Staphylococcus aureus atpG, ATP synthase gamma chain

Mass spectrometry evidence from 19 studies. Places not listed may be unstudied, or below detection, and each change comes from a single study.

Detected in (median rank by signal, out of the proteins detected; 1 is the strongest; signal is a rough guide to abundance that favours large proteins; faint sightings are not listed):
* cultured cells | no. 290 of 1300 (18 studies, middle half 240 to 380)

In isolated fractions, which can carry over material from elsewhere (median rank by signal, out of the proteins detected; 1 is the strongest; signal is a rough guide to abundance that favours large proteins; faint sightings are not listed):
* cultured cells, cell surface | no. 210 of 750 (1 study)

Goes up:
* Staphylococcus aureus USA300 JE2 transposon mutants grown overnight in Todd Hewitt broth; Stk1 (pknB) disruption vs control sdrE disruption: 1.7x (n=4)
* Staphylococcus aureus NCTC 8325 bacteria adhered to 3D-printed Ti-6Al-4V ELI surfaces for 8 h; TiO2 nanotube surface vs plain 3D-printed titanium surface: 1.7x (n=3)

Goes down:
* S. aureus Newman cultured in TSB; crizotinib (0.5x MIC, 2 h) vs untreated: 1.5x (n=3)
* secreted proteins from Staphylococcus aureus USA300 LAC cultures grown in TSB; 6 h vs 3 h of growth: 1.9x (n=4)
* secreted proteins from Staphylococcus aureus USA300 LAC cultures grown in TSB; 16 h vs 3 h of growth: 2.2x (n=4)
* Staphylococcus aureus USA300 JE2 cultures in BHI broth; cefazolin (16 µg/mL) vs untreated: 1.7x (n=3)